**Plasma proteins in rapamycin-treated versus control-diet UM-HET3 mice**

Genetically heterogeneous UM-HET3 mice were fed rapamycin in their diet, and their plasma was compared with that of age-matched mice on the control diet. Rapamycin inhibits mTORC1, a kinase complex that controls growth and protein synthesis. It extends mouse lifespan and is also used clinically as an immunosuppressant. Undepleted plasma was measured by label-free data-independent acquisition with micro-flow chromatography.

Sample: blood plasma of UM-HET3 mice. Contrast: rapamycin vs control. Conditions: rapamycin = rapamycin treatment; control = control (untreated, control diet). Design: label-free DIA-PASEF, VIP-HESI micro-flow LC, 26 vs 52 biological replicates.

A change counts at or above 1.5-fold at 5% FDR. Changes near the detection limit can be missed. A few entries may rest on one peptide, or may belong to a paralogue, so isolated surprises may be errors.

Of 857 proteins tested, 6 were higher and 56 lower in “rapamycin” than in “control”.

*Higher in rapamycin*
Osteopontin (Spp1): 1.6x, q=0.0003; Complement C1q subcomponent subunit A (C1qa): 1.6x, q=0.01; Fibrinogen-like protein 1 (Fgl1): 1.6x, q=0.02; Protein S100-A4 (S100a4): 1.5x, q=0.01; Thyroxine-binding globulin (Serpina7): 1.5x, q=0.01; Semaphorin-3F (Sema3f): 1.5x, q=0.04.

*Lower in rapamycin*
Ig kappa chain V-III region PC 2154 (KV3AM_MOUSE): 6.6x, q=3e-14; Ig gamma-1 chain C region secreted form (Ighg1): 4.4x, q=1e-08; Ig gamma-2A chain C region, A allele (Ighg/Ighg2a): 4.1x, q=2e-07; Ig kappa chain V-III region PC 7210 (KV3AG_MOUSE): 3.3x, q=2e-05; Ig kappa chain V-III region ABPC 22/PC 9245 (KV3AA_MOUSE): 3.2x, q=4e-09; Immunoglobulin heavy constant gamma 2B (Ighg2b): 3.2x, q=2e-06; Ig alpha chain C region (IGHA_MOUSE): 3.2x, q=9e-16; Ig kappa chain V-III region PC 6308 (KV3AF_MOUSE): 2.9x, q=4e-05; Ig kappa chain V-VI region NQ2-17.4.1 (KV6A6_MOUSE): 2.9x, q=4e-05; Ig kappa chain V-VI region NQ2-48.2.2 (KV6A7_MOUSE): 2.8x, q=3e-05; Ig kappa chain V-III region PC 2880/PC 1229 (KV3A1_MOUSE): 2.7x, q=2e-05; Ig kappa chain V-III region MOPC 70 (KV3A3_MOUSE): 2.7x, q=5e-06; Ig kappa chain V-III region PC 7175 (KV3AJ_MOUSE): 2.7x, q=1e-09; Ig heavy chain V region 102 (HVM06_MOUSE): 2.5x, q=0.0002; Ig kappa chain V-V region MOPC 21 (KV5A2_MOUSE): 2.4x, q=8e-08; Ig kappa chain V-IV region S107B (KV4A1_MOUSE): 2.3x, q=7e-06; Ig heavy chain V region AC38 205.12 (HVM51_MOUSE): 2.2x, q=0.0002; Ig heavy chain V region 1-62-3 (Ighv1-62-3/Ighv1-72): 2.2x, q=0.0003; Immunoglobulin kappa constant (Igkc): 2.2x, q=1e-08; Ig heavy chain V region 108A (Igh-VJ558): 2.2x, q=0.0007; Ig heavy chain V region 5-84 (HVM54_MOUSE): 2.1x, q=0.0001; Ig heavy chain V region 36-65 (HVM03_MOUSE): 2.1x, q=0.002; Ig heavy chain V region 6.96 (HVM57_MOUSE): 2.1x, q=0.002; Ig lambda-1 chain V region S178 (LV1C_MOUSE): 2x, q=0.0006; Resistin-like gamma (Retnlg): 2x, q=0.01; Immunoglobulin kappa chain variable 12-41 (Igkv12-41): 2x, q=0.0004; Ig heavy chain V region MOPC 47A (HVM17_MOUSE): 2x, q=0.0002; Immunoglobulin heavy variable 1-84 (Ighv1-84): 2x, q=0.008; Adiponectin (Adipoq): 2x, q=2e-05.
Putative adenosylhomocysteinase 3 (Ahcyl2): 1.9x, q=0.009; Ig lambda-2 chain C region (Iglc2): 1.9x, q=0.0002; Ig kappa chain V region Mem5 (KVM5_MOUSE): 1.9x, q=0.01; Ig kappa chain V-III region PC 7132 (KV3A2_MOUSE): 1.9x, q=0.002; Immunoglobulin kappa chain variable 9-120 (Igkv9-120): 1.9x, q=1e-05; Ig kappa chain V-II region 17S29.1 (KV2A5_MOUSE): 1.9x, q=0.0009; Ig kappa chain V-V regions (KV5AG_MOUSE): 1.8x, q=5e-05; Ig kappa chain V-V region HP 124E1 (KV5AE_MOUSE): 1.8x, q=0.0009; Ig lambda-1 chain C region (LAC1_MOUSE): 1.8x, q=0.0004; Platelet factor 4 (Pf4): 1.8x, q=0.05; Ig kappa chain V-V region T1 (KV5A5_MOUSE): 1.8x, q=0.005; Ig kappa chain V-V region HP 123E6 (KV5AD_MOUSE): 1.7x, q=0.0003; Ig kappa chain V-II region 2S1.3 (KV2A4_MOUSE): 1.7x, q=0.04; Ig kappa chain V-II region 7S34.1 (KV2A6_MOUSE): 1.7x, q=0.0002; Ig lambda-1 chain V region (LV1A_MOUSE): 1.7x, q=0.0002; Immunoglobulin heavy constant epsilon (IGHE): 1.7x, q=0.0007; Branched-chain alpha-ketoacid dehydrogenase kinase (Bckdk): 1.7x, q=0.0008; Ig heavy chain V region PJ14 (HVM44_MOUSE): 1.7x, q=0.007; Echinoderm microtubule-associated protein-like 3 (Eml3): 1.7x, q=0.03; Ig heavy chain V region 3-6 (Ighv3-6): 1.6x, q=0.03; Ig lambda-3 chain C region (Iglc3): 1.6x, q=0.0007; Epididymal secretory glutathione peroxidase (Gpx5): 1.6x, q=0.007; Ig kappa chain V-I region S107A (Igkv7-33): 1.6x, q=0.04; Ig kappa chain V-V region L6 (KV5A6_MOUSE): 1.6x, q=0.02; Immunoglobulin kappa variable 5-48 (Igkv5-48): 1.6x, q=0.05; Phospholipid hydroperoxide glutathione peroxidase GPX4 (Gpx4): 1.5x, q=0.005; Complement factor D (Cfd): 1.5x, q=0.001.

Most decreases are immunoglobulins: gamma heavy-chain constant regions, the alpha chain, kappa constant, and many kappa and heavy-chain variable regions, some two- to six-fold lower. This fits rapamycin's known suppression of B-cell and plasma-cell activity. Osteopontin, complement C1q A and fibrinogen-like protein 1 are among the modest increases.